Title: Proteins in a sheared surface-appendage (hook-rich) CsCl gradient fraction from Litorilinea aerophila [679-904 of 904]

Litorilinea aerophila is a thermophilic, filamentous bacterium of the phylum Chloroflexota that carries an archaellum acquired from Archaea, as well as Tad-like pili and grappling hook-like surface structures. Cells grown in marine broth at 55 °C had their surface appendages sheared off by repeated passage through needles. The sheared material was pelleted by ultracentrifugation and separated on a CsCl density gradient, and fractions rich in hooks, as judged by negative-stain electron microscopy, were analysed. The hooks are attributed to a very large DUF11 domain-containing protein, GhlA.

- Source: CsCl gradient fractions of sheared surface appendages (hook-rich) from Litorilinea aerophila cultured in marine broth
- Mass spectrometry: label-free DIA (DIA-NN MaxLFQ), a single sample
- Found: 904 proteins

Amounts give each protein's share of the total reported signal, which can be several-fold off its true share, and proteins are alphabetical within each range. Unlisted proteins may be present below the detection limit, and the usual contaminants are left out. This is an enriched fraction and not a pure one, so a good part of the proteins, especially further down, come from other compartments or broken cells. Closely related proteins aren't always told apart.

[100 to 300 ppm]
Formate--tetrahydrofolate ligase (fhs) [A0A540VMS3]; Sulfatase-like hydrolase/transferase (FKZ61_00400) [A0A540VM85]; ABC transporter ATP-binding protein (FKZ61_00980) [A0A540VMJ2]; ABC transporter substrate-binding protein (FKZ61_01510) [A0A540VLF0]; ABC transporter ATP-binding protein (FKZ61_01520) [A0A540VM44]; BON domain-containing protein (FKZ61_01550) [A0A540VLL0]; Alpha-D-glucose phosphate-specific phosphoglucomutase (FKZ61_02100) [A0A540VLW7]; ABC transporter ATP-binding protein (FKZ61_02120) [A0A540VLP1]; SH3 domain-containing protein (FKZ61_03160) [A0A540VKY8]; Flavin reductase family protein (FKZ61_04995) [A0A540VJR0]; Tetratricopeptide repeat protein (FKZ61_05085) [A0A540VJR1]; Site-2 protease family protein (FKZ61_05280) [A0A540VJZ1]; Uncharacterized protein (FKZ61_05585) [A0A540VIY8]; Valine--pyruvate transaminase (FKZ61_08600) [A0A540VH90]; PQQ-dependent sugar dehydrogenase (FKZ61_09060) [A0A540VHH0]; histidine kinase (FKZ61_09090) [A0A540VJC7]; M3 family oligoendopeptidase (FKZ61_09545) [A0A540VH09]; ABC transporter ATP-binding protein (FKZ61_09680) [A0A540VH14]; Mandelate racemase/muconate lactonizing enzyme C-terminal domain-containing protein (FKZ61_10085) [A0A540VGH1].
SH3 domain-containing protein (FKZ61_10580) [A0A540VGQ4]; Glycosyltransferase (FKZ61_11090) [A0A540VG56]; Mandelate racemase/muconate lactonizing enzyme family protein (FKZ61_11120) [A0A540VFZ9]; DUF7133 domain-containing protein (FKZ61_12160) [A0A540VF57]; UTP--glucose-1-phosphate uridylyltransferase (FKZ61_12200) [A0A540VF25]; Gfo/Idh/MocA family oxidoreductase (FKZ61_13900) [A0A540VEA5]; SDR family oxidoreductase (FKZ61_16290) [A0A540VCP8]; Alpha/beta hydrolase (FKZ61_17795) [A0A540VBY7]; 6-phosphofructokinase (FKZ61_18805) [A0A540VBB0]; ABC transporter ATP-binding protein (FKZ61_20380) [A0A540VA88]; DUF499 domain-containing protein (FKZ61_20470) [A0A540VA30]; Dihydrodipicolinate synthase family protein (FKZ61_20585) [A0A540VA50]; Aminopeptidase (FKZ61_21265) [A0A540V9M2]; Energy-coupling factor transporter ATPase (FKZ61_22190) [A0A540V937]; BMP family ABC transporter substrate-binding protein (FKZ61_22975) [A0A540V8H7]; Transposase (FKZ61_23685) [A0A540V7Z2]; Serine hydroxymethyltransferase (glyA) [A0A540VJM3]; DNA gyrase subunit A (gyrA) [A0A540VAW1]; 3-isopropylmalate dehydratase large subunit (leuC) [A0A540VF42].
Lysine--tRNA ligase (lysS) [A0A540VGP2]; Methionine aminopeptidase (map) [A0A540VI80]; Methylthioribose-1-phosphate isomerase (mtnA) [A0A540VDP6]; Nitrate reductase (napA) [A0A540VED3]; NADH-quinone oxidoreductase subunit B (nuoB) [A0A540VH74]; Transcription termination/antitermination protein NusA (nusA) [A0A540VBM3]; Phosphoglycerate kinase (pgk) [A0A540VJM7]; Protein RecA (recA) [A0A540V7M1]; Small ribosomal subunit protein uS7 (rpsG) [A0A540V8Y3]; Valine--tRNA ligase (valS) [A0A540VE62].

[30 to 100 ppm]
Adenylate kinase (adk) [A0A540VI82]; N-acetyl-gamma-glutamyl-phosphate reductase (argC) [A0A540VMT2]; Asparagine--tRNA ligase (asnS) [A0A540VDL5]; Type I-C CRISPR-associated protein Cas8c/Csd1 (cas8c) [A0A540VC19]; CRISPR system Cms protein Csm5 (csm5) [A0A540VAA1]; 3-oxoacyl-[acyl-carrier-protein] reductase (fabG) [A0A540VHB5]; Glycosyltransferase family 39 protein (FKZ61_00195) [A0A540VM47]; thioredoxin-dependent peroxiredoxin (FKZ61_00300) [A0A540VM90]; Gfo/Idh/MocA family oxidoreductase (FKZ61_00340) [A0A540VPF3]; Dehydratase (FKZ61_00390) [A0A540VNX9]; Acetamidase (FKZ61_00570) [A0A540VMB5]; GTP-binding protein (FKZ61_00915) [A0A540VMI6]; Zinc metallopeptidase (FKZ61_01030) [A0A540VML9]; Rieske 2Fe-2S domain-containing protein (FKZ61_01440) [A0A540VLE3]; Uncharacterized protein (FKZ61_01620) [A0A540VLF5]; dolichyl-phosphate beta-glucosyltransferase (FKZ61_01635) [A0A540VLZ5]; Uncharacterized protein (FKZ61_01675) [A0A540VLH9]; Circadian input-output histidine kinase CikA (FKZ61_01700) [A0A540VLJ9]; PhnD/SsuA/transferrin family substrate-binding protein (FKZ61_01990) [A0A540VLN2]; Gfo/Idh/MocA family oxidoreductase (FKZ61_02180) [A0A540VLS3]; Sugar ABC transporter ATP-binding protein (FKZ61_02210) [A0A540VLS5].
Ribose ABC transporter permease (FKZ61_02215) [A0A540VLZ1]; DUF5666 domain-containing protein (FKZ61_02945) [A0A540VKU4]; LVIVD repeat protein (FKZ61_03615) [A0A540VK53]; Enolase C-terminal domain-containing protein (FKZ61_03670) [A0A540VK61]; NAD(P)-dependent oxidoreductase (FKZ61_03740) [A0A540VK57]; Extracellular solute-binding protein (FKZ61_03840) [A0A540VK88]; 4Fe-4S dicluster domain-containing protein (FKZ61_04180) [A0A540VKC3]; Alpha/beta hydrolase (FKZ61_04275) [A0A540VKD5]; Aminotransferase class I/II-fold pyridoxal phosphate-dependent enzyme (FKZ61_04315) [A0A540VM82]; Uncharacterized protein (FKZ61_05005) [A0A540VJP8]; Bifunctional homocysteine S-methyltransferase/methylenetetrahydrofolate reductase (FKZ61_05275) [A0A540VJV6]; Beta-galactosidase (FKZ61_05780) [A0A540VJ44]; PLP-dependent aminotransferase family protein (FKZ61_05890) [A0A540VJ34]; Gfo/Idh/MocA family oxidoreductase (FKZ61_05955) [A0A540VJ94]; ABC transporter permease (FKZ61_06100) [A0A540VJ75]; Glycosyltransferase family 2 protein (FKZ61_06145) [A0A540VJC6]; Glycosyltransferase RgtA/B/C/D-like domain-containing protein (FKZ61_06155) [A0A540VJ88]; YncE family protein (FKZ61_06190) [A0A540VJ95]; TQO small subunit DoxD domain-containing protein (FKZ61_06255) [A0A540VJF4]; Transposase (FKZ61_06355) [A0A540VJI3]; Fumarylacetoacetate hydrolase family protein (FKZ61_06365) [A0A540VK75].
Extracellular solute-binding protein (FKZ61_06490) [A0A540VID8]; ATP-binding cassette domain-containing protein (FKZ61_06580) [A0A540VIF7]; Extracellular solute-binding protein (FKZ61_06645) [A0A540VIG0]; Class I SAM-dependent methyltransferase (FKZ61_06690) [A0A540VIH6]; Leucine-binding protein domain-containing protein (FKZ61_06840) [A0A540VKF9]; MoxR family ATPase (FKZ61_06950) [A0A540VIS9]; Uncharacterized protein (FKZ61_07125) [A0A540VIS8]; mannonate dehydratase (FKZ61_07170) [A0A540VKL7]; NAD(P)/FAD-dependent oxidoreductase (FKZ61_07580) [A0A540VHV7]; Extracellular solute-binding protein (FKZ61_08275) [A0A540VK32]; Electron transfer flavoprotein subunit alpha/FixB family protein (FKZ61_08465) [A0A540VHE6]; DUF2723 domain-containing protein (FKZ61_08875) [A0A540VJ92]; Transport permease protein (FKZ61_08925) [A0A540VHM7]; Uncharacterized protein (FKZ61_09020) [A0A540VHG7]; CBS domain-containing protein (FKZ61_09650) [A0A540VGV0]; ABC transporter permease (FKZ61_09670) [A0A540VGV6]; Ribonucleoside-diphosphate reductase (FKZ61_10385) [A0A540VGE0]; Gfo/Idh/MocA family oxidoreductase (FKZ61_10660) [A0A540VGL1]; Uncharacterized protein (FKZ61_10735) [A0A540VFR7]; Alpha-glucosidase/alpha-galactosidase (FKZ61_10740) [A0A540VFQ9]; Gfo/Idh/MocA family oxidoreductase (FKZ61_10765) [A0A540VFQ6].
Glycosyltransferase family 2 protein (FKZ61_10905) [A0A540VGB7]; Uncharacterized protein (FKZ61_10950) [A0A540VFU3]; ferredoxin--NADP(+) reductase (FKZ61_10960) [A0A540VFV6]; FAD-binding protein (FKZ61_11020) [A0A540VG46]; Peptidyl-prolyl cis-trans isomerase (FKZ61_11180) [A0A540VFY9]; 4Fe-4S dicluster domain-containing protein (FKZ61_11215) [A0A540VFZ5]; HlyD family efflux transporter periplasmic adaptor subunit (FKZ61_11340) [A0A540VG37]; L-glutamate gamma-semialdehyde dehydrogenase (FKZ61_11470) [A0A540VFC5]; Glycosyltransferase family 2 protein (FKZ61_11555) [A0A540VH58]; Zinc-binding dehydrogenase (FKZ61_11830) [A0A540VHE2]; Tagatose 1,6-diphosphate aldolase (FKZ61_12375) [A0A540VF51]; Response regulator transcription factor (FKZ61_12530) [A0A540VF83]; Tetratricopeptide repeat protein (FKZ61_12585) [A0A540VFA5]; HlyC/CorC family transporter (FKZ61_12665) [A0A540VEQ4]; Lecithin--cholesterol acyltransferase (FKZ61_12940) [A0A540VEZ4]; Cysteine desulfurase-like protein (FKZ61_13205) [A0A540VEC9]; Homoserine dehydrogenase (FKZ61_13230) [A0A540VED7]; DUF444 family protein (FKZ61_13425) [A0A540VEN1]; SpoVR family protein (FKZ61_13430) [A0A540VGA9]; DUF4340 domain-containing protein (FKZ61_13495) [A0A540VEJ6]; ABC transporter permease subunit (FKZ61_13500) [A0A540VEK9].
ATP-binding cassette domain-containing protein (FKZ61_13505) [A0A540VEJ0]; PPOX class F420-dependent oxidoreductase (FKZ61_13765) [A0A540VE71]; ABC transporter permease (FKZ61_13960) [A0A540VE91]; Xanthine dehydrogenase family protein (FKZ61_14285) [A0A540VE46]; Dihydrolipoamide acetyltransferase component of pyruvate dehydrogenase complex (FKZ61_14340) [A0A540VE61]; M20 family metallopeptidase (FKZ61_14540) [A0A540VFD7]; Sugar phosphate isomerase/epimerase (FKZ61_14715) [A0A540VDM1]; TIGR03560 family F420-dependent LLM class oxidoreductase (FKZ61_14985) [A0A540VDB9]; Sugar ABC transporter substrate-binding protein (FKZ61_15120) [A0A540VDB3]; S8 family serine peptidase (FKZ61_15220) [A0A540VDF0]; Diguanylate cyclase (FKZ61_15225) [A0A540VDC4]; SDR family oxidoreductase (FKZ61_15270) [A0A540VF82]; Uncharacterized protein (FKZ61_15440) [A0A540VD13]; ABC transporter permease (FKZ61_15610) [A0A540VD42]; Glycosyltransferase family 4 protein (FKZ61_15690) [A0A540VD61]; Glycoside hydrolase family 42 N-terminal domain-containing protein (FKZ61_15725) [A0A540VD64]; Uncharacterized protein (FKZ61_15970) [A0A540VCS3]; ABC transporter ATP-binding protein (FKZ61_16085) [A0A540VCU0]; Extracellular solute-binding protein (FKZ61_16195) [A0A540VCY8]; Aldo/keto reductase (FKZ61_16265) [A0A540VCZ4]; non-reducing end alpha-L-arabinofuranosidase (FKZ61_16815) [A0A540VCA3].
histidine kinase (FKZ61_17200) [A0A540VBZ2]; Class I SAM-dependent methyltransferase (FKZ61_17380) [A0A540VC59]; AAA+ ATPase domain-containing protein (FKZ61_17430) [A0A540VC37]; Prephenate dehydrogenase (FKZ61_17530) [A0A540VC62]; ABC transporter permease (FKZ61_17625) [A0A540VBR0]; ABC transporter permease (FKZ61_17635) [A0A540VBR2]; Phosphotransferase (FKZ61_17740) [A0A540VBS9]; glucarate dehydratase (FKZ61_17865) [A0A540VBV2]; Carbon-nitrogen family hydrolase (FKZ61_18205) [A0A540VBN4]; LLM class F420-dependent oxidoreductase (FKZ61_18575) [A0A540VDC0]; Flavoprotein oxidoreductase (FKZ61_19225) [A0A540VAS5]; NAD-dependent epimerase/dehydratase family protein (FKZ61_19295) [A0A540VAT9]; ABC transporter ATP-binding protein (FKZ61_19415) [A0A540VAV4]; Sugar ABC transporter permease (FKZ61_19890) [A0A540VCG4]; SH3 domain-containing protein (FKZ61_20045) [A0A540VAA3]; Gfo/Idh/MocA family oxidoreductase (FKZ61_20165) [A0A540VAB8]; CRISPR system Cms protein Csm4 (FKZ61_20265) [A0A540VA58]; Putative 4-hydroxy-4-methyl-2-oxoglutarate aldolase (FKZ61_20570) [A0A540VA21]; Extracellular solute-binding protein (FKZ61_20790) [A0A540VA15]; Glycosyltransferase RgtA/B/C/D-like domain-containing protein (FKZ61_20945) [A0A540V9V3]; Carbon-nitrogen hydrolase family protein (FKZ61_21210) [A0A540V9L8].
M28 family peptidase (FKZ61_21435) [A0A540V9K3]; Gfo/Idh/MocA family oxidoreductase (FKZ61_21500) [A0A540V9K7]; AI-2E family transporter (FKZ61_21575) [A0A540V9D2]; YdcF family protein (FKZ61_21590) [A0A540VBE1]; Thiamine ABC transporter substrate-binding protein (FKZ61_21670) [A0A540V9G4]; DNA starvation/stationary phase protection protein (FKZ61_21790) [A0A540V9D9]; histidine kinase (FKZ61_21810) [A0A540V9H3]; Transketolase (FKZ61_22035) [A0A540V9E0]; homocysteine desulfhydrase (FKZ61_22105) [A0A540V947]; 1-acyl-sn-glycerol-3-phosphate acyltransferase (FKZ61_22450) [A0A540V8V1]; NADH:flavin oxidoreductase (FKZ61_22830) [A0A540V8R6]; S1 RNA-binding domain-containing protein (FKZ61_22920) [A0A540V8L2]; Cell division protein FtsZ (ftsZ) [A0A540VGF4]; UDP-glucose 4-epimerase (galE) [A0A540VIT4]; Galactokinase (galK) [A0A540VED6]; Aspartyl/glutamyl-tRNA(Asn/Gln) amidotransferase subunit B (gatB) [A0A540VDQ3]; Glycine cleavage system H protein (gcvH) [A0A540VFV3]; 1,4-alpha-glucan branching enzyme GlgB (glgB) [A0A540VF75]; Glycerol-3-phosphate dehydrogenase (glpA) [A0A540VCP6]; Anaerobic glycerol-3-phosphate dehydrogenase subunit B (glpB) [A0A540VAS7]; Glutamate--tRNA ligase (gltX) [A0A540VLZ2].
DNA gyrase subunit B (gyrB) [A0A540VD50]; Coproporphyrinogen III oxidase (hemG) [A0A540VKG4]; Chaperone protein HtpG (htpG) [A0A540VJS9]; Isoleucine--tRNA ligase (ileS) [A0A540VEN8]; 5-deoxy-glucuronate isomerase (iolB) [A0A540VKE5]; 5-dehydro-2-deoxygluconokinase (iolC) [A0A540VKB8]; Leucine--tRNA ligase (leuS) [A0A540VIS3]; Lon protease (lon) [A0A540VIY0]; 1,4-dihydroxy-2-naphthoyl-CoA synthase (menB) [A0A540VHK4]; o-succinylbenzoate synthase (menC) [A0A540VHH6]; Septum site-determining protein MinD (minD) [A0A540VAQ3]; Cell shape-determining protein MreB (mreB) [A0A540VAU0]; S-methyl-5'-thioadenosine phosphorylase (mtnP) [A0A540VGH5]; UDP-N-acetylmuramoyl-tripeptide--D-alanyl-D-alanine ligase (murF) [A0A540VGF2]; Nucleoside diphosphate kinase (ndk) [A0A540VF55]; Peptide chain release factor 1 (prfA) [A0A540VEK5]; ribose-phosphate diphosphokinase (prs) [A0A540V885]; Phosphoribosylglycinamide formyltransferase (purN) [A0A540VIL6]; Pyruvate kinase (pyk) [A0A540VJN5]; Large ribosomal subunit protein bL35 (rpmI) [A0A540V9R0]; Small ribosomal subunit protein bS16 (rpsP) [A0A540VL49].
Serine--tRNA ligase (serS) [A0A540VM03]; Fe-S cluster assembly protein SufB (sufB) [A0A540VEH2]; Fe-S cluster assembly ATPase SufC (sufC) [A0A540VEF5]; Methylenetetrahydrofolate--tRNA-(uracil-5-)-methyltransferase TrmFO (trmFO) [A0A540VIM3]; Thioredoxin reductase (trxB) [A0A540V9T7]; tRNA N6-adenosine threonylcarbamoyltransferase (tsaD) [A0A540VDL4]; Xylulose kinase (xylB) [A0A540VM65].

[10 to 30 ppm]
Carbon monoxide dehydrogenase subunit G (FKZ61_16005) [A0A540VCV1]; Patatin-like phospholipase family protein (FKZ61_21675) [A0A540V9F7]; 2Fe-2S iron-sulfur cluster binding domain-containing protein (FKZ61_22660) [A0A540VAQ0].